Title: Protein abundance in control-knockdown mouse MIN6 pancreatic beta-cells (rows 1–489 of 8321)

MIN6 is a mouse insulinoma cell line widely used as a model of pancreatic beta-cells because it makes and secretes insulin in response to glucose. These whole-cell lysates come from MIN6 cells carrying a control knockdown construct. They were the reference group in a study of TMED6, a p24-family cargo receptor at the ER–Golgi interface.

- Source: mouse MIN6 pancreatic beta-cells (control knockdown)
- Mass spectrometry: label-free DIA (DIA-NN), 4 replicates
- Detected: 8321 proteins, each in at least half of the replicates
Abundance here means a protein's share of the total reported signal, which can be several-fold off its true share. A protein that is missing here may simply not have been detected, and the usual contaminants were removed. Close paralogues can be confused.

- Ins2 [D3Z596]: 31000 ppm
- H2bc7/H2bc14/H2bc3/… [P10853]: 12000 ppm
- Actb [E9Q5F4]: 11000 ppm
- H4c1 [P62806]: 9300 ppm
- Hsp90b1 [P08113]: 7300 ppm
- Ins1 [P01325]: 7300 ppm
- Slc25a4 [P48962]: 7000 ppm
- Atp5f1b [P56480]: 6900 ppm
- Npy [P57774]: 6800 ppm
- Pdia3 [P27773]: 6600 ppm
- Atp5f1a [Q03265]: 5700 ppm
- Hspa5 [P20029]: 5500 ppm
- Eef1a1 [P10126]: 5400 ppm
- Tubb5 [P99024]: 5000 ppm
- Mdh2 [P08249]: 5000 ppm
- P4hb [P09103]: 4900 ppm
- Gapdh [P16858]: 4700 ppm
- Hspa8 [P63017]: 4400 ppm
- Tubb6 [Q922F4]: 4000 ppm
- Hsp90ab1 [P11499]: 4000 ppm
- Tuba1a [P68369]: 3900 ppm
- H2ac4/H2ac6/H2ac7/… [C0HKE1]: 3900 ppm
- Tuba8 [Q9JJZ2]: 3500 ppm
- Calr [P14211]: 3500 ppm
- Tuba4a [P68368]: 3300 ppm
- Rab27a [Q9ERI2]: 3200 ppm
- Cyb5r3 [Q9DCN2]: 3000 ppm
- Ap2a1 [P17426]: 3000 ppm
- Actbl2 [Q8BFZ3]: 3000 ppm
- Pkm [P52480]: 2900 ppm
- Hnrnpa3 [Q8BG05]: 2800 ppm
- Gpd2 [Q64521]: 2800 ppm
- Slc25a5 [P51881]: 2700 ppm
- Ppia [P17742]: 2600 ppm
- H1-2 [P15864]: 2400 ppm
- Ap3b2 [Q9JME5]: 2400 ppm
- Fkbp2 [P45878]: 2300 ppm
- Hnrnpa2b1 [O88569]: 2300 ppm
- H1-4 [P43274]: 2200 ppm
- Pdia6 [Q3TML0]: 2200 ppm
- Sf3a1 [Q8K4Z5]: 2200 ppm
- Rps27a [P62983]: 2200 ppm
- Spock2 [Q9ER58]: 2100 ppm
- Got2 [P05202]: 2100 ppm
- Cyrib [Q921M7]: 1900 ppm
- Pgk1 [P09411]: 1900 ppm
- Nme1 [P15532]: 1800 ppm
- Chga [P26339]: 1800 ppm
- Surf4 [Q64310]: 1700 ppm
- Rplp2 [P99027]: 1700 ppm
- Mif [P34884]: 1700 ppm
- Mtco2 [P00405]: 1600 ppm
- Mtatp8 [P03930]: 1600 ppm
- Acly [Q3V117]: 1600 ppm
- Psap [Q61207]: 1600 ppm
- Slc25a3 [Q8VEM8]: 1600 ppm
- Hspa9 [P38647]: 1600 ppm
- Scg2 [Q03517]: 1600 ppm
- Atp5po [Q9DB20]: 1600 ppm
- Aco2 [Q99KI0]: 1500 ppm
- Rab10 [P61027]: 1500 ppm
- Hnrnpl [G5E924]: 1500 ppm
- Hspd1 [P63038]: 1500 ppm
- Ap1b1 [O35643]: 1400 ppm
- Abcf3 [Q8K268]: 1400 ppm
- Hnrnpa1 [P49312]: 1400 ppm
- Hyou1 [Q9JKR6]: 1400 ppm
- Canx [P35564]: 1400 ppm
- Ncl [P09405]: 1400 ppm
- Ndufab1 [Q9CR21]: 1300 ppm
- Rab14 [Q91V41]: 1300 ppm
- Idh2 [P54071]: 1300 ppm
- Mdh1 [P14152]: 1300 ppm
- Cpe [Q00493]: 1300 ppm
- Ctsa [P16675]: 1300 ppm
- Foxred1 [Q3TQB2]: 1300 ppm
- Snx5 [Q9D8U8]: 1300 ppm
- Fkbp4 [P30416]: 1300 ppm
- Vdac1 [Q60932]: 1200 ppm
- Emc7 [Q9EP72]: 1200 ppm
- Hnrnpk [P61979]: 1200 ppm
- Eno1 [P17182]: 1200 ppm
- Tmed8 [Q3UHI4]: 1200 ppm
- Prkcsh [O08795]: 1200 ppm
- Ywhaz [P63101]: 1200 ppm
- Ero1b [Q8R2E9]: 1200 ppm
- Nup214 [Q80U93]: 1200 ppm
- Hsp90aa1 [P07901]: 1200 ppm
- Myh9 [Q8VDD5]: 1200 ppm
- Manf [Q9CXI5]: 1200 ppm
- Cgn [A0A5F8MPT6]: 1100 ppm
- Acad8 [Q9D7B6]: 1100 ppm
- Ppib [P24369]: 1100 ppm
- Cox6b1 [P56391]: 1100 ppm
- Lrrc59 [Q922Q8]: 1100 ppm
- Atp1a1 [Q8VDN2]: 1100 ppm
- Mia3 [A0A0R4J2D3]: 1100 ppm
- Rplp0 [P14869]: 1100 ppm
- Nono [Q99K48]: 1100 ppm
- Acadvl [P50544]: 1100 ppm
- Rpl7 [P14148]: 1100 ppm
- Dynll1/Dynll2 [P63168]: 1100 ppm
- Anxa5 [P48036]: 1100 ppm
- Vars2 [Q3U2A8]: 1100 ppm
- Tubb4a [Q9D6F9]: 1100 ppm
- Cs [Q9CZU6]: 1000 ppm
- Rpl4 [Q9D8E6]: 1000 ppm
- Sec22b [O08547]: 1000 ppm
- Gnb2 [P62880]: 1000 ppm
- Hnrnpu [Q8VEK3]: 1000 ppm
- Atp5pd [Q9DCX2]: 1000 ppm
- Hnrnpab [Q99020]: 1000 ppm
- Tmx1 [Q8VBT0]: 1000 ppm
- Clip1 [Q922J3]: 1000 ppm
- Maob [Q8BW75]: 990 ppm
- Ap1g1 [P22892]: 990 ppm
- Rbm3 [O89086]: 990 ppm
- Abcd3 [P55096]: 980 ppm
- Rps15a [P62245]: 980 ppm
- Wapl [Q65Z40]: 960 ppm
- Nme1nme2 [E9PZF0]: 960 ppm
- Lamp1 [P11438]: 960 ppm
- Cycs [P62897]: 960 ppm
- Eef2 [P58252]: 960 ppm
- Sptan1 [A3KGU5]: 960 ppm
- Ilf3 [Q9Z1X4]: 950 ppm
- Hnrnpd [Q60668]: 950 ppm
- Aldoa [P05064]: 940 ppm
- Mvb12a [Q78HU3]: 940 ppm
- Rpsa [P14206]: 930 ppm
- Pum3 [Q8BKS9]: 920 ppm
- Prkar1a [Q9DBC7]: 920 ppm
- Psmd1 [Q3TXS7]: 920 ppm
- Rfc1 [P35601]: 910 ppm
- Ddx17 [Q501J6]: 910 ppm
- Hnrnpc [Q9Z204]: 900 ppm
- Atp5mf [F8WHP8]: 900 ppm
- Tmed10 [Q9D1D4]: 890 ppm
- As3mt [Q91WU5]: 890 ppm
- Hadha [Q8BMS1]: 880 ppm
- Pcbp1 [P60335]: 880 ppm
- Cnpy2 [Q9QXT0]: 870 ppm
- Ganab [Q8BHN3]: 870 ppm
- Hadh [Q61425]: 860 ppm
- Rpl27a [P14115]: 860 ppm
- Hspe1 [Q64433]: 850 ppm
- Atp1b1 [P14094]: 850 ppm
- Avl9 [Q80U56]: 850 ppm
- Arfip1 [G5E8V9]: 850 ppm
- Smu1 [Q3UKJ7]: 840 ppm
- Vdac2 [Q60930]: 830 ppm
- Rpl6 [P47911]: 830 ppm
- Rps16 [P14131]: 820 ppm
- Rps20 [P60867]: 820 ppm
- Mtch1 [Q791T5]: 810 ppm
- Lmtk2 [Q3TYD6]: 810 ppm
- Sfpq [A0A991ENV6]: 810 ppm
- H1-5 [P43276]: 810 ppm
- Atp5me [Q06185]: 800 ppm
- Tpi1 [P17751]: 800 ppm
- Nipsnap1 [O55125]: 800 ppm
- Gnas [Q6R0H7]: 800 ppm
- Ddost [O54734]: 790 ppm
- Phb2 [O35129]: 790 ppm
- Ddc [O88533]: 790 ppm
- Abi2 [P62484]: 780 ppm
- Shmt2 [Q9CZN7]: 780 ppm
- Taf5 [F8VPY2]: 780 ppm
- Hadhb [Q99JY0]: 780 ppm
- Ivns1abp [Q920Q8]: 780 ppm
- Psmc4 [P54775]: 780 ppm
- Syp [Q62277]: 770 ppm
- Slc25a24 [Q8BMD8]: 770 ppm
- Cox4i1 [P19783]: 770 ppm
- Ddx5 [Q61656]: 770 ppm
- Srsf3 [P84104]: 770 ppm
- Rps8 [P62242]: 770 ppm
- Rpl14 [Q9CR57]: 770 ppm
- Arf5 [P84084]: 760 ppm
- Nudcd1 [Q6PIP5]: 760 ppm
- Cfl1 [P18760]: 750 ppm
- Creld2 [Q9CYA0]: 750 ppm
- Dnph1 [Q80VJ3]: 750 ppm
- Prdx3 [P20108]: 740 ppm
- Npm1 [Q61937]: 740 ppm
- Pycr1 [Q922W5]: 740 ppm
- Stip1 [Q60864]: 740 ppm
- Txn [P10639]: 730 ppm
- Ero1a [Q8R180]: 730 ppm
- Pappa2 [E9PZ87]: 730 ppm
- Sfxn2 [Q925N2]: 730 ppm
- Itgav [P43406]: 720 ppm
- Impa1 [Q924B0]: 720 ppm
- Pigs [Q6PD26]: 720 ppm
- Actn4 [P57780]: 710 ppm
- Rps3 [P62908]: 710 ppm
- Enpp4 [Q8BTJ4]: 710 ppm
- Ddx39b [Q9Z1N5]: 710 ppm
- Phb1 [P67778]: 710 ppm
- Idh3a [Q9D6R2]: 710 ppm
- Tpt1 [P63028]: 710 ppm
- Gng12 [Q9DAS9]: 710 ppm
- Mydgf [Q9CPT4]: 710 ppm
- Zbtb7a [O88939]: 710 ppm
- Hmgb1 [P63158]: 700 ppm
- Mrpl32 [Q9DCI9]: 700 ppm
- Ndufa4 [Q62425]: 690 ppm
- Mtrex [Q9CZU3]: 690 ppm
- Pdia4 [P08003]: 690 ppm
- Gaa [P70699]: 690 ppm
- Rpn1 [Q91YQ5]: 690 ppm
- Rpl36 [P47964]: 690 ppm
- Pcbp2 [A0AAQ4VMQ7]: 690 ppm
- Uqcrc2 [Q9DB77]: 690 ppm
- Rabep1 [O35551]: 690 ppm
- Ssr4 [Q62186]: 690 ppm
- Pin4 [Q9CWW6]: 690 ppm
- Atp2a2 [O55143]: 680 ppm
- Ywhae [P62259]: 680 ppm
- Rpl21 [O09167]: 680 ppm
- Vdac3 [Q60931]: 680 ppm
- Ctps1 [P70698]: 680 ppm
- Stam2 [O88811]: 670 ppm
- Pycr2 [Q922Q4]: 670 ppm
- Etfa [Q99LC5]: 670 ppm
- Eef1g [Q9D8N0]: 670 ppm
- Atp5f1d [Q9D3D9]: 670 ppm
- Scg5 [P12961]: 670 ppm
- Gstp1 [P19157]: 670 ppm
- Eif4a2 [P10630]: 670 ppm
- Eef1d [A0A0R4J1E2]: 670 ppm
- Ece1 [Q4PZA2]: 660 ppm
- Hnrnph1 [O35737]: 660 ppm
- Man1a1 [P45700]: 660 ppm
- Usp39 [Q3TIX9]: 660 ppm
- Erp29 [P57759]: 660 ppm
- Prdx1 [P35700]: 650 ppm
- Calm1/Calm2/Calm3 [P0DP26]: 650 ppm
- Rab7a [P51150]: 650 ppm
- Lman1 [Q9D0F3]: 650 ppm
- Nit1 [Q8VDK1]: 650 ppm
- Nherf1 [P70441]: 650 ppm
- Aldoc [P05063]: 650 ppm
- Ass1 [P16460]: 640 ppm
- G6pdx [Q00612]: 640 ppm
- Atp5f1c [Q91VR2]: 630 ppm
- Oat [P29758]: 630 ppm
- Vcp [Q01853]: 630 ppm
- Hnrnpm [Q9D0E1]: 620 ppm
- Cox7a2 [P48771]: 620 ppm
- Dlst [Q9D2G2]: 620 ppm
- Erp44 [Q9D1Q6]: 620 ppm
- Khdrbs3 [Q9R226]: 620 ppm
- Noct [O35710]: 610 ppm
- Rps21 [Q9CQR2]: 610 ppm
- Ppp1r1a [Q9ERT9]: 610 ppm
- Rpl27 [P61358]: 610 ppm
- Pex13 [Q9D0K1]: 610 ppm
- Dhx9 [A0A087WPL5]: 600 ppm
- Rps12 [P63323]: 590 ppm
- P10404, MLV-related proviral Env polyprotein: 580 ppm
- Kif13b [A0A286YCV9]: 580 ppm
- Anp32e [P97822]: 580 ppm
- Prpf31 [Q8CCF0]: 580 ppm
- Krt8 [P11679]: 570 ppm
- Rhoa [Q9QUI0]: 570 ppm
- Hnrnpf [Q9Z2X1]: 570 ppm
- Uggt1 [Q6P5E4]: 570 ppm
- Ube4a [G3X9Y5]: 570 ppm
- Pck2 [Q8BH04]: 570 ppm
- Atp6v1c1 [Q9Z1G3]: 570 ppm
- Fus [P56959]: 570 ppm
- Pgap1 [Q3UUQ7]: 570 ppm
- Cltc [Q68FD5]: 570 ppm
- Nsun4 [Q9CZ57]: 570 ppm
- Rpl18a [P62717]: 560 ppm
- Ptges3 [Q9R0Q7]: 560 ppm
- Atp6v1a [P50516]: 560 ppm
- Rps28 [P62858]: 560 ppm
- Eif4a1 [P60843]: 560 ppm
- Cyb5b [Q9CQX2]: 560 ppm
- Tubb4b [P68372]: 560 ppm
- Polr2e [Q80UW8]: 560 ppm
- Pc [Q05920]: 560 ppm
- Vma12 [Q5SYH2]: 550 ppm
- Msh2 [P43247]: 550 ppm
- Tmed7 [D3YZZ5]: 550 ppm
- Prdx2 [Q61171]: 550 ppm
- Rps6 [P62754]: 550 ppm
- Baz1b [Q9Z277]: 550 ppm
- Oxct1 [Q9D0K2]: 550 ppm
- Elavl1 [P70372]: 550 ppm
- Rack1 [P68040]: 550 ppm
- Lonp2 [Q9DBN5]: 550 ppm
- Rpl7a [P12970]: 550 ppm
- Sar1b [Q9CQC9]: 550 ppm
- Rab1b [Q9D1G1]: 550 ppm
- Rpl24 [Q8BP67]: 540 ppm
- Rhob [P62746]: 540 ppm
- Macf1 [F7ACR9]: 540 ppm
- Rpl13 [P47963]: 540 ppm
- Uck1 [P52623]: 540 ppm
- Sdhb [Q9CQA3]: 540 ppm
- Rab33b [O35963]: 540 ppm
- Scg3 [P47867]: 540 ppm
- Vapa [Q9WV55]: 540 ppm
- Pabpc1 [P29341]: 540 ppm
- Atp6v0d1 [P51863]: 540 ppm
- Pgam1 [Q9DBJ1]: 540 ppm
- Tapbpl [Q8VD31]: 540 ppm
- Gpi [P06745]: 540 ppm
- Pabpc4 [A3KFU5]: 530 ppm
- Spcs1 [A0A2I3BRW0]: 530 ppm
- Ran [P62827]: 530 ppm
- Atp8a1 [P70704]: 530 ppm
- Matr3 [Q8K310]: 530 ppm
- Casp3 [P70677]: 530 ppm
- Ptrh2 [Q8R2Y8]: 530 ppm
- Snrpe [P62305]: 530 ppm
- Srsf7 [Q8BL97]: 530 ppm
- Med12 [A2AGH6]: 530 ppm
- Rflna [Q7TS73]: 520 ppm
- Ttk [P35761]: 520 ppm
- Sod2 [P09671]: 520 ppm
- Sdk2 [Q6V4S5]: 520 ppm
- C1qbp [O35658]: 520 ppm
- Phgdh [Q61753]: 520 ppm
- Add3 [Q9QYB5]: 510 ppm
- Snd1 [Q78PY7]: 510 ppm
- Dnajb11 [Q99KV1]: 510 ppm
- Farsb [Q9WUA2]: 510 ppm
- Por [P37040]: 510 ppm
- Hprt1 [P00493]: 510 ppm
- Rps13 [P62301]: 500 ppm
- Mgat5 [Q8R4G6]: 500 ppm
- Chgb [P16014]: 500 ppm
- Pfn1 [P62962]: 500 ppm
- Cbx5 [Q61686]: 500 ppm
- Gdi2 [Q61598]: 500 ppm
- Rpl3 [P27659]: 500 ppm
- Atp5pf [P97450]: 500 ppm
- Acat1 [Q8QZT1]: 500 ppm
- Aig1 [Q9D8B1]: 490 ppm
- Rab1a [Q5SW88]: 490 ppm
- Cyp20a1 [Q8BKE6]: 490 ppm
- Sf3b1 [Q99NB9]: 490 ppm
- Tbrg4 [Q91YM4]: 490 ppm
- Suclg1 [Q9WUM5]: 490 ppm
- Ptbp1 [P17225]: 490 ppm
- Eepd1 [Q3TGW2]: 490 ppm
- Rpl13a [P19253]: 490 ppm
- Hnrnph2 [P70333]: 480 ppm
- Cdk11b [P24788]: 480 ppm
- Rpl5 [P47962]: 480 ppm
- Chd3 [B1AR17]: 480 ppm
- Ogt [Q8CGY8]: 480 ppm
- Vapb [Q9QY76]: 480 ppm
- Rnpep [Q8VCT3]: 470 ppm
- Pkp4 [Q68FH0]: 470 ppm
- Fau [P62862]: 470 ppm
- Fkbp11 [Q9D1M7]: 470 ppm
- Trmt6 [Q8CE96]: 470 ppm
- Gstm1 [P10649]: 470 ppm
- Dpysl2 [A0AAQ4VMY7]: 470 ppm
- Rps3a [P97351]: 470 ppm
- Wars1 [P32921]: 470 ppm
- Anxa4 [P97429]: 470 ppm
- Adh1 [P00329]: 460 ppm
- Cck [P09240]: 460 ppm
- Maea [Q4VC33]: 460 ppm
- Ap1g2 [O88512]: 460 ppm
- Rpl17 [Q9CPR4]: 460 ppm
- Hars2 [Q99KK9]: 450 ppm
- Mical2 [Q8BML1]: 450 ppm
- Plec [Q9QXS1]: 450 ppm
- Wdr4 [Q9EP82]: 450 ppm
- Rpl15 [Q9CZM2]: 450 ppm
- Ssr1 [Q9CY50]: 450 ppm
- Prpf8 [Q99PV0]: 450 ppm
- Lamp2 [P17047]: 450 ppm
- Uqcrb [Q9D855]: 450 ppm
- Gls [D3Z7P3]: 450 ppm
- Tagln2 [Q9WVA4]: 450 ppm
- Mvp [E9Q3X0]: 450 ppm
- H2bc21/H2bc26/H2bu2 [Q64524]: 440 ppm
- Ints3 [Q7TPD0]: 440 ppm
- Flot2 [Q60634]: 440 ppm
- Snx1 [Q6NZD2]: 440 ppm
- Cct3 [P80318]: 440 ppm
- Atp6v1b2 [P62814]: 440 ppm
- Pcsk2 [P21661]: 440 ppm
- Rps25 [P62852]: 440 ppm
- Slc25a1 [Q8JZU2]: 440 ppm
- Lrpprc [Q6PB66]: 430 ppm
- Prps2 [Q9CS42]: 430 ppm
- Cct6a [P80317]: 430 ppm
- Ywhaq [P68254]: 430 ppm
- Igf2 [P09535]: 430 ppm
- Eif5a [P63242]: 430 ppm
- Krt18 [P05784]: 430 ppm
- Rps23 [P62267]: 430 ppm
- Crot [Q9DC50]: 430 ppm
- Api5 [O35841]: 430 ppm
- Prdx5 [P99029]: 420 ppm
- Rps9 [Q6ZWN5]: 420 ppm
- Arpc1a [Q9R0Q6]: 420 ppm
- Npc2 [Q9Z0J0]: 420 ppm
- Dst [S4R1P5]: 420 ppm
- H2az1/H2az2 [P0C0S6]: 420 ppm
- Idh3g [P70404]: 420 ppm
- Aldh18a1 [Q9Z110]: 420 ppm
- Nucb1 [Q02819]: 420 ppm
- Anapc1 [P53995]: 420 ppm
- Drosha [Q5HZJ0]: 420 ppm
- Polr1g [Q76KJ5]: 420 ppm
- Gmds [Q8K0C9]: 410 ppm
- Atad2 [G3X963]: 410 ppm
- Pgrmc2 [Q80UU9]: 410 ppm
- Atp6v0a1 [Q9Z1G4]: 410 ppm
- Dhrs4 [Q99LB2]: 410 ppm
- Tardbp [Q921F2]: 410 ppm
- Ppp6r3 [Q922D4]: 410 ppm
- Rtn3 [Q9ES97]: 410 ppm
- Mapk8ip2 [Q9ERE9]: 410 ppm
- Dclk1 [Q9JLM8]: 410 ppm
- Dld [O08749]: 400 ppm
- Slc25a12 [Q8BH59]: 400 ppm
- Cant1 [Q8VCF1]: 400 ppm
- Sec11c [Q9D8V7]: 400 ppm
- Actr3 [Q99JY9]: 400 ppm
- Uchl1 [Q9R0P9]: 400 ppm
- Rpl30 [P62889]: 400 ppm
- Aldh9a1 [Q9JLJ2]: 400 ppm
- Ctsd [P18242]: 400 ppm
- Samhd1 [Q60710]: 400 ppm
- Arl8b [Q9CQW2]: 400 ppm
- Hsd17b10 [Q99N15]: 400 ppm
- Rpl18 [P35980]: 400 ppm
- Hint1 [P70349]: 400 ppm
- Pelp1 [Q9DBD5]: 390 ppm
- Scp2 [P32020]: 390 ppm
- H3-5/H3c1/H3c2/… [P02301]: 390 ppm
- Rnpc3 [Q3UZ01]: 390 ppm
- Tmed2 [Q9R0Q3]: 390 ppm
- Dbi [P31786]: 390 ppm
- Hemk2 [Q6SKR2]: 390 ppm
- Rpl23a [P62751]: 390 ppm
- Sik3 [Q6P4S6]: 390 ppm
- Stt3a [P46978]: 390 ppm
- Rpl9 [P51410]: 390 ppm
- Tmx4 [Q8C0L0]: 390 ppm
- Cdc73 [Q8JZM7]: 380 ppm
- Hmgb2 [P30681]: 380 ppm
- Prpf19 [Q99KP6]: 380 ppm
- Prpsap1 [B1AT82]: 380 ppm
- Rpl32 [P62911]: 380 ppm
- Nucb2 [P81117]: 380 ppm
- Asah1 [Q9WV54]: 380 ppm
- Arfgef1 [G3X9K3]: 380 ppm
- Hsd17b12 [O70503]: 380 ppm
- Slc25a11 [Q9CR62]: 380 ppm
- Psma5 [Q9Z2U1]: 380 ppm
- Ndufs4 [Q9CXZ1]: 380 ppm
- H6pd [Q8CFX1]: 380 ppm
- Prorsd1 [Q9D820]: 380 ppm
- Rps10 [P63325]: 380 ppm
- Mrpl45 [Q9D0Q7]: 380 ppm
- Srprb [P47758]: 380 ppm
- Pdhb [Q9D051]: 380 ppm
- Csnk2b [P67871]: 380 ppm
- Ppp1ca [P62137]: 380 ppm
- Pebp1 [P70296]: 380 ppm
- Ufl1 [Q8CCJ3]: 370 ppm
- Magoh/Magohb [P61327]: 370 ppm
- Stx5 [Q8K1E0]: 370 ppm
- Rab2a [P53994]: 370 ppm
- Rps19 [Q9CZX8]: 370 ppm
- Myo1c [Q9WTI7]: 370 ppm
- Rpl26 [P61255]: 370 ppm
- Dync1h1 [Q9JHU4]: 370 ppm
- Atp6v1e1 [P50518]: 370 ppm
- Taldo1 [Q93092]: 370 ppm
- Rpl22 [P67984]: 370 ppm
- Lgals2 [Q9CQW5]: 370 ppm
- Crip2 [Q9DCT8]: 370 ppm
- Erich1 [E9PY43]: 370 ppm
- Ifi30 [Q9ESY9]: 360 ppm
- Mvk [Q9R008]: 360 ppm
- Uqcrc1 [Q9CZ13]: 360 ppm

Insulin II tops the list, with insulin-1, chromogranin-A and neuropeptide Y, a peptide that MIN6 cells are known to express, also near the top. The heavy secretory load of a beta-cell shows in the prominence of ER chaperones and folding enzymes such as endoplasmin, BiP, calreticulin and several protein disulfide-isomerases. Rab27a and AP-3 beta-2, both involved in secretory granule trafficking, also rank high.